# Major cardiolipin synthase ClsA (clsA) in Bacillus subtilis

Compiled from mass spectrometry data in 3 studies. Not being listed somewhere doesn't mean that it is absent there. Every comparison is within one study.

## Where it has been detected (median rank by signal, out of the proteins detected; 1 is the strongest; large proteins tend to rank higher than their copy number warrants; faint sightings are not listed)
cultured cells	no. 1300 of 2200 (1 study)

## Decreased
Bacillus subtilis PY79 wild-type cells; 3% ethanol (60 min) vs untreated: quantified only in WT untreated (n=3)
Bacillus subtilis PY79 cells with clean deletion of rsbRA-rsbS and all other stressosome components; 3% ethanol (60 min) vs untreated, in stressosome deletion strain: quantified only in Deletion untreated (n=3)
pellicle biofilm of Bacillus subtilis NCIB 3610; 20 h vs 8 h of biofilm growth: 1.6× (n=3)